## Oxidoreductase (BP1581), Bordetella pertussis

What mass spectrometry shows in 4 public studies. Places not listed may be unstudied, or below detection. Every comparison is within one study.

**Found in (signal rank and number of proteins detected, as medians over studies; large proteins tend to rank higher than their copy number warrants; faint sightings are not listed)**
cultured cells; no. 700 of 1500 (4 studies, 460 to 1000)

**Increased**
hfq deletion vs wild type, both in iron-replete medium [Bordetella pertussis Tohama I cultured in Steiner-Scholte medium]: 3.2× (n=4)
hfq deletion vs wild type, both in iron-depleted medium [Bordetella pertussis Tohama I cultured in Steiner-Scholte medium]: 1.6× (n=4)
50 mM MgSO4 modulating conditions vs non-modulating conditions, in wild type [Bordetella pertussis Tohama I cells grown in Stainer-Scholte medium]: 3.8× (n=5)